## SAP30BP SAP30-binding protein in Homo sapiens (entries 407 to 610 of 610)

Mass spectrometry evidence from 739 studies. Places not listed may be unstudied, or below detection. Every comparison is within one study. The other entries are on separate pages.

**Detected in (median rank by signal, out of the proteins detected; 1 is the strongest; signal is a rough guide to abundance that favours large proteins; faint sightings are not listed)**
mesangial cells — rank 3800 of 6800 (1 study)
fibroblasts — rank 3900 of 7000 (4 studies, 2300 to 5000)
NCI-H929 cells — rank 4300 of 8500 (1 study)
VCaP cells — rank 3900 of 7100 (1 study)
VL-17A cells — rank 3700 of 6100 (1 study)
ERα-CALUX cells — rank 3200 of 4700 (1 study)
OECM-1 cells — rank 3900 of 6700 (1 study)
colon — rank 3600 of 5800 (2 studies, 2400 to 4800)
SKM-1 cells — rank 3700 of 6000 (1 study)
cardiac organoids — rank 3900 of 6600 (1 study)
TIG-3 cells — rank 3900 of 6700 (1 study)
astrocytes (Homo sapiens with Severe acute respiratory syndrome coronavirus 2) — rank 3600 of 5600 (1 study)
white matter — rank 4000 of 6900 (1 study)
A673 cells — rank 3800 of 5900 (2 studies, 3500 to 4000)
LNCaP cells — rank 3900 of 6300 (2 studies, 3800 to 3900)
iPSC-derived endothelial cells — rank 4000 of 6700 (1 study)
Ewing sarcoma xenograft tumors (Homo sapiens with Mus musculus) — rank 3700 of 5600 (1 study)
Huh7 cells (Homo sapiens with SARS coronavirus) — rank 4000 of 6500 (1 study)
LGG275 astrocytoma cells — rank 3600 of 5300 (1 study)
colorectal adenoma — rank 3900 of 6300 (2 studies, 3500 to 4300)
astrocytes — rank 3700 of 5600 (1 study)
A-498 cells — rank 4300 of 7400 (1 study)
articular chondrocytes — rank 4300 of 7200 (1 study)
iPSC-derived astrocytes — rank 4200 of 6900 (3 studies, 3600 to 4800)
vertebra — rank 3800 of 5700 (1 study)
iPSC-derived macrophages — rank 4300 of 7200 (2 studies, 3400 to 5200)
A549 cells (Homo sapiens with Influenza B virus) — rank 3700 of 5300 (1 study)
midbrain organoids — rank 4100 of 6300 (1 study)
skin organoid epidermis — rank 4300 of 7100 (1 study)
THP-1 macrophages (Homo sapiens with Vaccinia virus) — rank 4400 of 7200 (1 study)
iPSC-derived microglia — rank 4300 of 6700 (2 studies, 4200 to 4300)
A549 cells (Homo sapiens with Human adenovirus C serotype 5) — rank 3900 of 5600 (1 study)
transplanted colon organoids — rank 4300 of 6700 (1 study)
Ewing sarcoma cells — rank 4500 of 7300 (1 study)
bone marrow plasma cells — rank 4100 of 5900 (1 study)
pancreatic neuroendocrine neoplasm — rank 4400 of 7000 (1 study)
kidney tubular epithelial cells — rank 5200 of 9200 (1 study)
germinal vesicle oocytes — rank 4200 of 6000 (1 study)
breast tumor — rank 4500 of 6700 (1 study)
placenta barrier model — rank 4700 of 7200 (1 study)
WM239A cells — rank 4700 of 7200 (1 study)
organotypic epidermis — rank 4600 of 6700 (1 study)
HaCaT cells (Homo sapiens with Human alphaherpesvirus 1) — rank 4600 of 6600 (1 study)
kidney tubulointerstitium — rank 4700 of 6800 (1 study)
HFFF2 cells — rank 4700 of 6700 (1 study)
prostate cancer organoids — rank 4800 of 7100 (1 study)
fibroblasts (Homo sapiens with Murine respirovirus) — rank 5000 of 7300 (1 study)
valve interstitial cells — rank 5100 of 7600 (1 study)
prefrontal cortex — rank 5400 of 8500 (1 study)
microglia — rank 5000 of 7200 (1 study)

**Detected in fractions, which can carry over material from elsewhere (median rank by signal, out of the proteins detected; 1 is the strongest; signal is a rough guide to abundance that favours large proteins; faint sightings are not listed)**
HEK293 cells, nucleoplasm — rank 220 of 3400 (1 study)
naive pluripotent stem cells, chromatin — rank 860 of 5600 (1 study)
BLaER1 cells, chromatin — rank 1200 of 4800 (1 study)
HEK293 cells, chromatin — rank 1200 of 4500 (1 study)
HEK293F cells, nucleus — rank 1300 of 5100 (1 study)

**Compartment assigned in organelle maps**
nucleus — NCI-H1568 cells, NCI-H1975 cells, NCI-H2009 cells, NCI-H727 cells, SGBS adipocytes, SGBS preadipocytes, U2OS cells
cytosol (UniProt gives nucleus) — U2OS cells, A549 cells

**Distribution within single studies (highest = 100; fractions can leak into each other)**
MCF7 cells 100, MDA-MB-157 cells 79, CAL-51 cells 72, HCC1143 cells 71, down to BT-20 cells 52
embryonic stem cells 100, embryoid bodies 93, foreskin fibroblasts 54
KG-1a cells 100, Kasumi-1 cells 98, THP-1 cells 95, SET-2 cells 87, down to HL-60 cells 37
KYSE-270 cells 100, SU.86.86 cells 90, TT cells 57, COR-L24 cells 48
HCT116 cells 100, U2OS cells 64, HEK293T cells 63, RPE1 cells 52
HLE cells 100, Hep3B cells 62, HLF cells 57, PH5CH hepatocytes 57, down to HuH-1 cells 38
MCF7 cells 100, LPS141 cells 75, Jurkat cells 73, SK-MEL-147 cells 66, down to NCI-H1975 cells 40
HPAC cells 100, MIA PaCa-2 cells 85, SW1990 cells 56, AsPC-1 cells 47, down to PANC-1 cells 33
HLE cells 100, Hep3B cells 62, PH5CH-LTm cells 57, HLF cells 57, down to HuH-1 cells 38
fractions of neural stem cells: nucleus 100, whole 45, cytosol 41
fractions of HEK293T cells: whole 100, microsomes 69, SEC61b-positive ER membrane vesicles 51
fractions of MDA-MB-231 cells: large extracellular vesicles 100, small extracellular vesicles 37, motile vesicles 24, blebbisomes 15

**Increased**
NS1 G184R vs NS1 G184 virus (S103/I106 background) [human A549 cells]: 1.6-fold (n=6)
NS1 G184R vs NS1 G184 virus (F103/M106 background) [human A549 cells]: 1.9-fold (n=6)
NS1 G184R vs NS1 G184 virus (dsRNA-binding mutant, F103/M106 background) [human A549 cells]: 1.5-fold (n=6)
HIV-1 and SARS-CoV-2 co-infection vs mock [primary human brain astrocytes cultured from healthy cortical tissue]: 1.4-fold (n=3)
24 h after induction vs uninduced, both DMSO vehicle [chromatin fraction of human BLaER1 cells]: 1.5-fold (n=3)
triple-negative breast tumor vs matched adjacent non-tumor tissue [surgically resected breast tissue from patients with triple-negative breast cancer]: 1.6-fold (n=9)
3D culture vs 2D culture [human C3A hepatocellular carcinoma cells]: 2-fold (n=3)
heat shock vs control [crude chromatin fraction of human HEK293 cells]: 2.1-fold (n=3)
heat shock followed by recovery vs control [crude chromatin fraction of human HEK293 cells]: 1.8-fold (n=3)
ATP5MG-tFT expression vs no fusion protein [human HEK293 Flp-In T-REx cells]: quantified only in ATP5MG-tFT (n=4)
HCMV infection (72 h) vs mock, in wild-type cells [human HFF-1 foreskin fibroblasts]: 1.5-fold (n=4)
Zika virus infection vs mock, in empty-vector control cells [human Huh7.5 hepatoma cells transduced with lentivirus]: 2.1-fold (n=4)
iPSC 201B7 vs parental dermal fibroblasts [human induced pluripotent stem cells 201B7 vs human dermal fibroblasts HDF1388 in culture]: 3-fold (n=3)
day 3 vs day 0 of doxycycline-induced NGN3 differentiation [human NGN3-inducible iPSC-derived neurons (NGN3m line) differentiated in culture]: 1.6-fold (n=3)
co-culture with neural progenitor cells vs spheroids alone [human MCF-7 breast cancer cells FACS-sorted from 3D spheroids]: 1.3-fold (n=4)

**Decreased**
6 Gy irradiation (48 h) vs untreated, in PBRM1 knockout cells [human 1BR3-hTERT immortalized fibroblasts]: 1.4-fold (n=2)
actinomycin D + nutlin-3a vs untreated [human A549 lung carcinoma cells (lysate)]: 1.8-fold (n=3)
PR8 wild-type influenza A virus infection vs mock [human A549 cells]: 1.7-fold (n=6)
PR8 virus with NS1 F103/M106 infection vs mock [human A549 cells]: 1.7-fold (n=6)
cortical organoids (IDMA medium) vs undifferentiated iPSCs [10-week cortical organoids differentiated from human induced pluripotent stem cells vs human induced pluripotent stem cells (UCLiOO017-A-1 line)]: 3.2-fold (n=3)
cortical organoids (BrainPhys medium) vs undifferentiated iPSCs [10-week cortical organoids differentiated from human induced pluripotent stem cells vs human induced pluripotent stem cells (UCLiOO017-A-1 line)]: 6-fold (n=3)
30 days of differentiation vs undifferentiated stem cells [human neocortex-derived neuroepithelial stem cell cultures]: 1.8-fold (n=3)
60 days of differentiation vs undifferentiated stem cells [human neocortex-derived neuroepithelial stem cell cultures]: 3.2-fold (n=3)
90 days of differentiation vs undifferentiated stem cells [human neocortex-derived neuroepithelial stem cell cultures]: 3.3-fold (n=3)
120 days of differentiation vs undifferentiated stem cells [human neocortex-derived neuroepithelial stem cell cultures]: 1.8-fold (n=2)
rosiglitazone vs solvent control [adipocytes differentiated in culture from stromal vascular fraction cells of human subcutaneous adipose tissue]: 2-fold (n=7)
gefitinib-resistant HCC827/GR vs parental HCC827 [human HCC827 lung adenocarcinoma cells]: 1.5-fold (n=3)
POMGNT1 knockout vs wild type [human HEK293T cells]: 2.3-fold (n=5)
miR-34a vs negative control siRNA [human HEK293T cells]: 1.4-fold (n=5)
14 days on 3D PDMS scaffolds vs day 0 [CD34-positive hematopoietic stem cells from mobilized peripheral blood of healthy donors, expanded in vitro]: 1.5-fold (n=4)
day 12 of hepatogenic differentiation vs day 0 undifferentiated [human induced pluripotent stem cells undergoing hepatogenic differentiation]: 2.1-fold (n=4)
ionizing radiation-induced senescence vs proliferating cells [human hTERT RPE-1 retinal pigment epithelial cells]: 2.3-fold (n=4)
replicative senescent vs proliferative, both ATP-supplemented [NP-40-soluble fraction of human IMR90 lung fibroblasts]: 1.6-fold (n=4)
Inflachromene (5 days) vs untreated [proliferative early-passage human IMR90 lung fibroblasts]: 1.5-fold (n=3)
induced hepatocytes vs iPSCs, both control [induced hepatocytes differentiated from human iPSCs in culture vs human induced pluripotent stem cells]: 1.8-fold (n=5)
Ngn2-induced neurons (18 days) vs hiPSCs [human hiPSC-derived Ngn2-induced neurons vs human hiPSCs]: 4-fold (n=2)
day 1 vs day 0 of neuronal differentiation [H9 human embryonic stem cells differentiating into induced neurons by NGN2 induction]: 1.4-fold (n=2)
day 2 vs day 0 of neuronal differentiation [H9 human embryonic stem cells differentiating into induced neurons by NGN2 induction]: 1.5-fold (n=2)
day 4 vs day 0 of neuronal differentiation [H9 human embryonic stem cells differentiating into induced neurons by NGN2 induction]: 1.4-fold (n=2)
day 6 vs day 0 of neuronal differentiation [H9 human embryonic stem cells differentiating into induced neurons by NGN2 induction]: 1.4-fold (n=2); this study has 2 more such comparisons
day 40 neurons vs undifferentiated iPSCs [human iPSC-derived NGN2-induced glial-free excitatory neurons (igNeurons) differentiated from iPSCs]: 5.2-fold (n=3)
day 7 of neuronal induction vs undifferentiated iPSCs [human iPSC-derived cells carrying doxycycline-inducible NGN2, cultured feeder-free]: 2.3-fold (n=3)
day 14 of neuronal induction vs undifferentiated iPSCs [human iPSC-derived cells carrying doxycycline-inducible NGN2, cultured feeder-free]: 2.6-fold (n=3)
day 60 vs day 5 of maturation, cTnC D65A mutant [human iPSC-derived cardiomyocytes]: 1.6-fold (n=3)
day 10 of neuronal differentiation vs undifferentiated iPSCs [human KOLF2.1J iPSCs differentiated into neurons in culture]: 4.8-fold (n=5)
day 14 of neuronal differentiation vs undifferentiated iPSCs [human KOLF2.1J iPSCs differentiated into neurons in culture]: 6-fold (n=5)
day 21 of neuronal differentiation vs undifferentiated iPSCs [human KOLF2.1J iPSCs differentiated into neurons in culture]: 8.4-fold (n=5)
day 28 of neuronal differentiation vs undifferentiated iPSCs [human KOLF2.1J iPSCs differentiated into neurons in culture]: 4.9-fold (n=5)
day 5 vs day 3 of doxycycline-induced NGN3 differentiation [human NGN3-inducible iPSC-derived neurons (NGN3m line) differentiated in culture]: 1.7-fold (n=3)
HSV-1 (MOI 0.1, 5 days) vs mock infection [human iPSC-derived (KOLF2.1J) neurons differentiated for 21 days]: 1.6-fold (n=3)
day 11 of differentiation vs day 0 iPSCs [human Ff-I01 iPSCs differentiated into hepatocyte-like cells in 2D culture]: 1.6-fold (n=3)
day 13 of differentiation vs day 0 iPSCs [human Ff-I01 iPSCs differentiated into hepatocyte-like cells in 2D culture]: 2.1-fold (n=3)
day 17 of differentiation vs day 0 iPSCs [human Ff-I01 iPSCs differentiated into hepatocyte-like cells in 2D culture]: 2.8-fold (n=2)
day 21 of differentiation vs day 0 iPSCs [human Ff-I01 iPSCs differentiated into hepatocyte-like cells in 2D culture]: 2.3-fold (n=3)
differentiation day 3 (72 h) vs proliferating myoblasts (day -1) [immortalized human KM155C25 skeletal muscle satellite cells]: 1.5-fold (n=3)
differentiation day 4 (96 h) vs proliferating myoblasts (day -1) [immortalized human KM155C25 skeletal muscle satellite cells]: 1.6-fold (n=3)
LNCaP prostate cancer cells vs benign RWPE-1 cells, both in MEM [human LNCaP prostate cancer cells vs human RWPE-1 benign prostate epithelial cells]: 1.6-fold (n=3)
day 15 of differentiation vs day 0, wild type [human LUHMES cells differentiated towards neurons in culture]: 2.2-fold (n=3)
palbociclib (7 days) vs DMSO, in serum-containing medium [human MDA-MB-231 breast cancer cells]: 2.4-fold (n=2)
palbociclib (7 days) vs DMSO, serum-free medium for the last 24 h [human MDA-MB-231 breast cancer cells]: 2.1-fold (n=3)
day 10 vs day 1 of differentiation, without IGF1 [primary human myotubes differentiated in culture from skeletal muscle myoblasts in serum-free medium]: 2.1-fold (n=4)
day 10 vs day 1 of differentiation, with IGF1 [primary human myotubes differentiated in culture from skeletal muscle myoblasts in serum-free medium]: 1.8-fold (n=4)
day 59 duct-like organoids vs day 13 pancreatic progenitors [pancreatic cells differentiated in vitro from human embryonic stem cell line HUES8]: 1.4-fold (n=3)
day 8 vs day 0 of neuronal induction, 2D culture [human ReNcell neural stem cells differentiated into neurons]: 1.5-fold (n=2)
day 18 vs day 0 of neuronal induction, 2D culture [human ReNcell neural stem cells differentiated into neurons]: 1.6-fold (n=2)
palbociclib 6 days vs 2 days [human RPE1 cells arrested in G1 with palbociclib]: 1.4-fold (n=3)
retinoic acid in 10% FBS for 6 days vs undifferentiated [human SH-SY5Y neuroblastoma cells]: 1.8-fold (n=3)
temozolomide for 6 days vs untreated [human U251 glioblastoma cells under continuous temozolomide treatment]: 1.8-fold (n=5)
temozolomide for 10 days vs untreated [human U251 glioblastoma cells under continuous temozolomide treatment]: 1.6-fold (n=5)
aging vs control [human WI-38 fibroblast cells]: 2.2-fold

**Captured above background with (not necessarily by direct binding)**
BirA*-TLK2 pull-down vs BirA* alone [streptavidin pull-downs of biotinylated proteins from human AD-293 cells transiently expressing BirA* fusions, grown with biotin]: 2.1-fold (n=9)
DHX15 pull-down vs control IgG [immunoprecipitates from cultured human cells carrying a control Renilla sgRNA]: 2.9-fold (n=3)
ADAR1 p110 wild-type bait vs GFP control bait, no interferon [tagged-bait pull-downs from human Flp-In T-REx 293 cells]: 35-fold (n=3)
ADAR1 p150 wild-type bait vs GFP control bait, no interferon [tagged-bait pull-downs from human Flp-In T-REx 293 cells]: 15-fold (n=2)
ADAR1 p110 wild-type bait vs GFP control bait, interferon treated [tagged-bait pull-downs from human Flp-In T-REx 293 cells]: 34-fold (n=3)
ADAR1 p150 wild-type bait vs GFP control bait, interferon treated [tagged-bait pull-downs from human Flp-In T-REx 293 cells]: 12-fold (n=3)
BirA-ADAR1 p110 EAA mutant vs BirA-GFP, untreated [BioID proximity-labeling pull-downs from human Flp-In T-REx 293 cells]: 2.8-fold (n=3)
BirA-ADAR1 p110 EAA mutant vs BirA-GFP, both interferon alpha 2a treated [BioID proximity-labeling pull-downs from human Flp-In T-REx 293 cells]: 2.4-fold (n=3)
BirA-ADAR1 p110 EAA mutant vs BirA-GFP, both poly(I:C) treated [BioID proximity-labeling pull-downs from human Flp-In T-REx 293 cells]: 2.9-fold (n=3)
RBM42-APEX2 pull-down vs parental control without APEX2, both etoposide-treated [streptavidin pull-downs of biotinylated nuclear proteins from human HCT116 cells]: quantified only in RBM42-APEX2 etoposide (n=3)
TurboID-UPF3B wild type vs TurboID control [proximity-labelled proteins in human Flp-In T-REx 293 UPF3B knockout cells]: quantified only in UPF3B wild type (n=3)
full-length RNPS1-TurboID vs NLS-TurboID control [streptavidin pull-downs of biotinylated proteins from human HEK293 Flp-In T-REx cells expressing FLAG-TurboID constructs]: 4.8-fold (n=4)
RNPS1 C-terminal deletion-TurboID vs NLS-TurboID control [streptavidin pull-downs of biotinylated proteins from human HEK293 Flp-In T-REx cells expressing FLAG-TurboID constructs]: 2.1-fold (n=4)
full-length RNPS1-UltraID vs NLS-UltraID control [streptavidin pull-downs of biotinylated proteins from human HEK293 Flp-In T-REx cells expressing Myc-UltraID constructs]: 3.8-fold (n=4)
BioID2-RPA3 pull-down vs parental cells without bait, untreated [streptavidin pull-downs of biotinylated proteins from human HEK293 Flp-In T-REx cells]: quantified only in RPA3 untreated (n=3)
K57A-Rlig1 pull-down vs bead control, menadione-treated cells [pull-downs with recombinant K57A-Rlig1 from lysates of human HEK293 Rlig1-knockout cells vs pull-downs with beads alone from lysates of human HEK293 Rlig1-knockout cells]: quantified only in K57A-Rlig1 (n=3)
BirA-PABPN1 pull-down vs mock, both with non-targeting siRNA [streptavidin pull-downs from human HEK 293-FT cells]: quantified only in PABPN1 siNT (n=2)
GlcNAz labeling vs no GlcNAz [GlcNAz click-chemistry pull-downs from human HEK293T cells]: 4.5-fold (n=3)
H1.2 pull-down vs empty beads [Strep-Tactin pull-downs from human HEK293T cell lysate]: 350-fold (n=3)
PSMA4-BirA* pull-down vs BirA* alone [streptavidin pull-downs from human HEK293T (Flp-In T-REx 293) cells with tetracycline-induced expression of the biotin ligase BirA*, grown with biotin]: 2.7-fold (n=4)
BioID2-LRRK2 pull-down vs BioID2 tag alone [BioID2 streptavidin pull-downs from human HEK293T cells]: 2.3-fold (n=9)
GFP-PP1-NIPP1 pull-down vs GFP alone [anti-GFP pull-downs from human HEK293T cells]: 3.2-fold (n=3)
NS1 T585E-GFP pull-down vs GFP alone [anti-GFP pull-downs from human Hep3B hepatocellular carcinoma cells]: 3.4-fold (n=4)
probe BG135 pull-down vs control beads [streptavidin bead pull-downs from lysate of human INA-6 myeloma cells]: quantified only in probe BG135 (n=3)
StcE E447D pull-down vs unenriched lysate [StcE E447D mucin pull-downs from human K562 leukemia cell lysate vs human K562 leukemia cell lysate]: 7.7-fold (n=3)
TRIM24 pull-down vs IgG [RIME pull-downs from human MCF-7 cells]: quantified only in MCF-7 TRIM24 (n=4)
SRSF7-GFP pull-down vs GFP alone, both with DMSO-free untreated cells [anti-GFP pull-downs from human MDA-MB-231 cells expressing SRSF7-GFP vs anti-GFP pull-downs from human MDA-MB-231 cells expressing GFP]: 4.4-fold (n=4)
Ac4GalNAz-labelled pull-down vs vehicle (DMSO) pull-down [streptavidin pull-downs of newly synthesized extracellular matrix proteins from human NCI-H358 lung carcinoma cells grown in decellularized rat lung scaffolds]: quantified only in scaffold Ac4GalNAz (n=3)
poly(I:C) vs poly(C) [nucleic acid affinity pull-downs from lysates of human THP-1 cells]: 23-fold (n=4)
CDK11 pull-down vs rabbit IgG, DMSO-treated cells [pull-downs from nuclear and chromatin lysates of human THP-1 cells]: quantified only in CDK11 DMSO (n=3)
CDK11 pull-down vs rabbit IgG, OTS964-treated cells [pull-downs from nuclear and chromatin lysates of human THP-1 cells]: quantified only in CDK11 OTS964 (n=3)

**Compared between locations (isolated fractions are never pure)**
cancer-associated fibroblasts vs cancer cell lines [Homo sapiens]: 1.4-fold lower (n=3)
nucleus vs cytoplasm in mock-infected cells [Homo sapiens cultured cells]: 5.4-fold higher (n=4)
fibroblasts vs iPSCs [Homo sapiens]: 1.4-fold lower (n=3)
foreskin fibroblasts vs H9 embryonic stem cells [Homo sapiens]: 1.8-fold lower (n=3)
nuclear vs cytoplasmic fraction, mock-infected [Homo sapiens foreskin fibroblasts]: 6.2-fold higher (n=3)
HCT116 vs HCT15 cells, both with BSA vehicle [Homo sapiens]: 1.6-fold higher (n=6)
nuclear fraction vs cytoplasmic fraction [Homo sapiens HEK293F cells]: 5.1-fold higher (n=4)
microsomes vs cell lysate [human HEK293T cells expressing cleavable epitope-tagged SEC61b]: 1.5-fold lower (n=3)
HT-29 cells vs iPSCs [Homo sapiens]: 1.3-fold lower (n=3)
neurites vs somata, wild-type ZNF804A [Homo sapiens iPSC-derived cortical neurons]: 2-fold lower (n=5)
KURAMOCHI vs NIHOVCAR3 cells [Homo sapiens]: 1.7-fold lower (n=6)
CD44-negative GLAST-negative oligodendrocyte-like cells vs CD44-positive GLAST-positive astrocyte-like cells [sorted cells of the IDH1-mutant astrocytoma-derived line LGG275 after growth factor withdrawal]: 1.8-fold higher (n=3)
liver sinusoidal endothelial cells vs hepatocytes [Homo sapiens]: 2.8-fold higher (n=3)
nucleus vs whole cell input [human neural stem cells]: 2.2-fold higher (n=4)
nucleus vs cytosol [human neural stem cells]: 2.4-fold higher (n=4)
hSYN1::dTomato+ neurons vs SOX2::EGFP+ progenitors at day 40 [Homo sapiens]: 1.4-fold lower (n=3)

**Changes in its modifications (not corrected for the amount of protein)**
S104 phosphorylation (Q9UHR5): DYRK1A(WT)-SFB overexpression vs parental [human RPE-1 retinal pigment epithelial cells]: 1.8-fold lower (n=4)
S104 phosphorylation (Q9UHR5): kinase-dead DYRK1A(K188R)-SFB vs wild-type DYRK1A-SFB overexpression [human RPE-1 retinal pigment epithelial cells]: 2.1-fold higher (n=4)
S113 phosphorylation (Q9UHR5): cisplatin for 24 h vs untreated, V5-CT45 cells [human OVCAR5 ovarian cancer cells]: 2.1-fold lower (n=4)
S113 phosphorylation (Q9UHR5): DYRK1B-SFB overexpression (doxycycline, 36 h) vs DYRK1B control line [human RPE1 epithelial cells]: 1.3-fold higher (n=2)
S18 phosphorylation (Q9UHR5): cisplatin for 24 h vs untreated, V5-CT45 cells [human OVCAR5 ovarian cancer cells]: 4-fold higher (n=4)
S18 and/or S22 phosphorylation (Q9UHR5): okadaic acid vs untreated [human retinal pigment epithelial cells]: 1.3-fold lower (n=3)
S22 phosphorylation (Q9UHR5): cisplatin for 24 h vs untreated, V5-CT45 cells [human OVCAR5 ovarian cancer cells]: 2.5-fold higher (n=4)
S22 phosphorylation (Q9UHR5): MRTX1257 (24 h) vs DMSO [human SW837 colorectal cancer cells]: 1.7-fold higher (n=4)
S22 phosphorylation (Q9UHR5): MRTX1257 (72 h) vs DMSO [human SW837 colorectal cancer cells]: 2.1-fold higher (n=4)
S43 phosphorylation (Q9UHR5): activation for 18 h vs unstimulated [human Jurkat T cells]: 1.5-fold higher (n=3)
S43 phosphorylation (Q9UHR5): DYRK1A(WT)-SFB overexpression vs parental [human RPE-1 retinal pigment epithelial cells]: 1.6-fold lower (n=4)
S43 phosphorylation (Q9UHR5): kinase-dead DYRK1A(K188R)-SFB vs wild-type DYRK1A-SFB overexpression [human RPE-1 retinal pigment epithelial cells]: 1.4-fold higher (n=4)
S52 phosphorylation (Q9UHR5): Salmonella infection (30 min) vs uninfected [human HCT116 cells]: 1.6-fold lower (n=3)
S52 phosphorylation (Q9UHR5): Salmonella infection for 2 h vs 30 min [human HCT116 cells]: 1.7-fold higher (n=3)
S52 phosphorylation (Q9UHR5): activation for 6 h vs unstimulated [human Jurkat T cells]: 4.1-fold lower (n=3)
S52 phosphorylation (Q9UHR5): differentiated adipocytes (solvent) vs preadipocytes [differentiated human SGBS adipocytes at day 12 vs human SGBS preadipocytes]: 2.6-fold lower (n=4)
S52 phosphorylation (Q9UHR5): hypertonic shock for 5 min vs untreated control [human WTC11 induced pluripotent stem cells in pluripotency medium]: 4.4-fold lower (n=4)
S77 phosphorylation (Q9UHR5): LB-100 (4 µM, 12 h) vs untreated [human SW-480 colorectal adenocarcinoma cells]: 2.3-fold lower (n=4)